**CHCHD10 (Coiled-coil-helix-coiled-coil-helix domain-containing protein 10, mitochondrial), Homo sapiens**

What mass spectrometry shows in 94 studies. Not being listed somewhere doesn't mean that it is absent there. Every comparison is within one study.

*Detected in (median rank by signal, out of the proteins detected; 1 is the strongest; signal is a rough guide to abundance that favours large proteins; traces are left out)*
skeletal muscle fibers  #480 of 1800 (3 studies, 200 to 890)
jejunal mucosa  #990 of 6400 (1 study)
left ventricle myocardium  #670 of 2800 (1 study)
jejunal enteroids  #1300 of 6700 (1 study)
skeletal muscle  #1000 of 3100 (4 studies, 390 to 2900)
jejunal enterocytes  #1600 of 6200 (1 study)
primary hepatocytes  #1800 of 5400 (2 studies, 1700 to 2000)
A2780 cells  #2200 of 7300 (3 studies, 1200 to 2800)
left ventricle  #1800 of 4700 (4 studies, 1000 to 1900)
imBMEP-A cells  #1600 of 3500 (1 study)
Huh7 xenograft tumor (Homo sapiens with Mus musculus)  #1900 of 4400 (1 study)
left atrium  #2200 of 5300 (1 study)
right atrium  #2300 of 5200 (2 studies, 2100 to 2400)
iPSC-derived microglia  #1400 of 2100 (1 study)
heart left ventricle  #2700 of 6800 (2 studies, 1200 to 4200)
H1944 cells  #1800 of 2700 (1 study)
liver  #2900 of 7000 (3 studies, 910 to 5300)
K562 cells  #2900 of 7000 (4 studies, 570 to 5200)
HEK293T cells  #3000 of 6100 (12 studies, middle half 2400 to 3800)
MIA PaCa-2 cells  #2900 of 5600 (2 studies, 2500 to 3200)
LNCaP cells  #3700 of 7700 (2 studies, 2800 to 4500)
HCT116 cells  #3600 of 7400 (5 studies, 1900 to 5200)
iPSC-derived cardiomyocytes  #3900 of 8600 (2 studies, 3300 to 4500)
SKM-1 cells  #3400 of 6000 (1 study)
iPSC-derived macrophages  #4200 of 9100 (1 study)
HAP1 cells  #3700 of 6700 (2 studies, 2300 to 5000)
colorectal tumor  #4800 of 10000 (1 study)
lymphoma cell lines  #4900 of 9100 (1 study)
MM.1S cells  #4300 of 7100 (2 studies, 3700 to 4900)
NCI-H929 cells  #4700 of 8500 (1 study)
kidney cortex  #4100 of 6200 (1 study)
MCF7 cells  #4800 of 8000 (2 studies, 4300 to 5200)
SU.86.86 cells  #4700 of 7900 (1 study)
HEK293 cells  #5200 of 8900 (3 studies, 4200 to 5800)
Huh7 cells  #5000 of 8200 (3 studies, 5000 to 6500)
SW620 cells  #4700 of 7200 (1 study)
fibroblasts (Homo sapiens with human cytomegalovirus)  #4600 of 6600 (1 study)
THP-1 cells  #4800 of 7100 (1 study)
A549 cells  #5200 of 8000 (2 studies, 4100 to 6200)
KYSE-270 cells  #5300 of 8300 (1 study)
RKO cells  #5000 of 7400 (1 study)
CD4+ T cells  #5100 of 7700 (1 study)
ovarian tumor  #5600 of 8900 (1 study)
RC-K8 cells  #5200 of 7800 (1 study)
PANC-1 cells  #5400 of 8200 (2 studies, 4800 to 6000)

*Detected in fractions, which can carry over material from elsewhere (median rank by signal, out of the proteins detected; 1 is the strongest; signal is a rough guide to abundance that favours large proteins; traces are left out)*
HEK293T cells, mitochondria  #540 of 2800 (2 studies, 370 to 710)

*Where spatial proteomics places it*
mitochondrion  Flp-In 293 cells, HEK293 cells
nucleus (UniProt gives mitochondrion)  NCI-H1975 cells, NCI-H2009 cells
nucleosol (UniProt gives mitochondrion)  HCC827 cells, MCF7 cells

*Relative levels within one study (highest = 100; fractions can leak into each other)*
HCC1937 cells 100, HCC1569 cells 90, SK-BR-3 cells 83, HCC1954 cells 81, down to BT-549 cells 33
MOLT-17 cells 100, BE-13 cells 82, REH cells 81, COG-LL-356h cells 77, down to COG-LL-317 cells 8
HEK293T cells 100, CAL-33 cells 32, SK-N-AS cells 11, Jurkat cells 3
PLC/PRF/5 cells 100, HuH-6 cells 60, HuH-1 cells 55, HepG2 cells 40, down to Huh7 cells 13
MIA PaCa-2 cells 100, AsPC-1 cells 13
PLC/PRF/5 cells 100, Huh-6 cells 61, HuH-1 cells 55, HepG2 cells 40, down to Huh7 cells 13

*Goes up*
22Rv1 prostate cancer cells vs benign RWPE-1 cells, both in MEM — human 22Rv1 prostate cancer cells vs human RWPE-1 benign prostate epithelial cells — 1.8× (n=3)
20 µM E2 vs untreated — human BT474 breast cancer cells — 4.7× (n=4)
rosiglitazone vs solvent control — adipocytes differentiated in culture from stromal vascular fraction cells of human subcutaneous adipose tissue — quantified only in rosiglitazone (n=7)
GTPBP8 knockout vs wild type — mitochondria isolated from human HEK293 cells — 1.8× (n=3)
day 60 vs day 5 of maturation, wild type — human iPSC-derived cardiomyocytes — 4.4× (n=3)
day 7 of differentiation vs day 0 iPSCs — human Ff-I01 iPSCs differentiated into hepatocyte-like cells in 2D culture — 2.2× (n=3)
day 11 of differentiation vs day 0 iPSCs — human Ff-I01 iPSCs differentiated into hepatocyte-like cells in 2D culture — 2.5× (n=3)
day 13 of differentiation vs day 0 iPSCs — human Ff-I01 iPSCs differentiated into hepatocyte-like cells in 2D culture — 3.7× (n=3)
day 17 of differentiation vs day 0 iPSCs — human Ff-I01 iPSCs differentiated into hepatocyte-like cells in 2D culture — 11× (n=2)
day 21 of differentiation vs day 0 iPSCs — human Ff-I01 iPSCs differentiated into hepatocyte-like cells in 2D culture — 4.2× (n=3)
basal-out suspension culture vs Matrigel culture, both in differentiation medium for 6 days — human jejunal enteroids derived from adult stem cells — 2.4× (n=4)
LNCaP prostate cancer cells vs benign RWPE-1 cells, both in MEM — human LNCaP prostate cancer cells vs human RWPE-1 benign prostate epithelial cells — 3.8× (n=3)
sotorasib (5 days) vs DMSO — human pancreatic ductal adenocarcinoma cells — 2.1× (n=3)
rosiglitazone vs DMSO (4 days) — in vitro differentiated human SGBS adipocytes — 2.7× (n=4)
10 µM TBBPS vs DMSO (4 days) — in vitro differentiated human SGBS adipocytes — 3.3× (n=4)
10 µM TCBPS vs DMSO (4 days) — in vitro differentiated human SGBS adipocytes — 2.7× (n=4)
rosiglitazone vs DMSO (8 days) — in vitro differentiated human SGBS adipocytes — 3× (n=3); this study has 2 more such comparisons

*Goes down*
auxin-induced UPF1 depletion (15 h) vs DMSO — human HCT116 cells with auxin-inducible degron-tagged UPF1 — 1.9× (n=5)
auxin-induced UPF1 depletion (24 h) vs DMSO — human HCT116 cells with auxin-inducible degron-tagged UPF1 — 2.5× (n=4)
Barth syndrome vs non-failing donors — left ventricular heart tissue of humans — 2.6× (n=13)
MG132 vs DMSO in complete medium — human HEK293T cells — 5.2× (n=4)
MLN4924 vs DMSO in complete medium — human HEK293T cells — 1.9× (n=4)
MG132 vs DMSO in cysteine-free medium — human HEK293T cells — 8.3× (n=4)
MLN4924 vs DMSO in cysteine-free medium — human HEK293T cells — 2.5× (n=4)
LPS (24 h) vs unstimulated — human iPSC-derived macrophages (KOLF2 line) differentiated in culture — 3.3× (n=3)
aortic valve stenosis vs mitral valve regurgitation — left ventricular myocardial tissue of human adults — 2.1× (n=17)
pomalidomide (24 h) vs DMSO — human MM.1S multiple myeloma cells — 2.1× (n=2)
palbociclib (24 h) vs DMSO — human MM.1S multiple myeloma cells — 1.5× (n=2)
YKL-06-102 (24 h) vs DMSO — human MM.1S multiple myeloma cells — 2.2× (n=2)
IFN-γ (24 h) vs no IFN-γ, both with negative control siRNA — human NCI-H1944 lung adenocarcinoma cells — 1.5× (n=3)
10 µM TBBPA vs DMSO (8 days) — in vitro differentiated human SGBS adipocytes — 1.6× (n=4)